# At4g04320 (Malonyl-CoA decarboxylase family protein) in Arabidopsis thaliana [AT4G04320]

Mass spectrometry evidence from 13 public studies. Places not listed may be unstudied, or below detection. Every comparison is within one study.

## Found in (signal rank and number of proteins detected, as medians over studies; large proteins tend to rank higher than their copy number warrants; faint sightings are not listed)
* leaf epidermis: no. 1700 of 3700 (1 study)
* leaf epidermis (Arabidopsis thaliana with Fusarium graminearum): no. 1800 of 3600 (1 study)
* seedling: no. 2500 of 6100 (2 studies, 1800 to 3100)
* seed: no. 3100 of 7800 (1 study)
* whole plant: no. 3300 of 6500 (3 studies, 2400 to 4000)
* root: no. 3500 of 6600 (3 studies, 3000 to 4400)

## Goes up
* pNHP1 line vs wild type — leaves of 28-day-old Arabidopsis thaliana plants — 3-fold (n=3)
* pNHP2 line vs wild type — leaves of 28-day-old Arabidopsis thaliana plants — 3.1-fold (n=3)
* carbon starvation vs control with carbon, in atg5 knockout — Arabidopsis thaliana plants — 1.6-fold (n=4)
* carbon starvation vs control with carbon, in atg7 knockout — Arabidopsis thaliana plants — 1.7-fold (n=4)
* nitrogen starvation vs control with nitrogen, in atg7 knockout — Arabidopsis thaliana plants — 1.6-fold (n=4)

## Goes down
* imbibed (48 h) vs after-ripened seeds, monosomal fraction — seeds of Arabidopsis thaliana accession Col-0 — 6.9-fold (n=3)
* imbibed (48 h) vs freshly harvested seeds, polysomal fraction — seeds of Arabidopsis thaliana accession Col-0 — 3-fold (n=3)

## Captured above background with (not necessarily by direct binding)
* mtIF3-HA pull-down vs wild-type control pull-down — anti-HA pull-downs from mitochondria purified from Arabidopsis thaliana — 6.8-fold (n=2)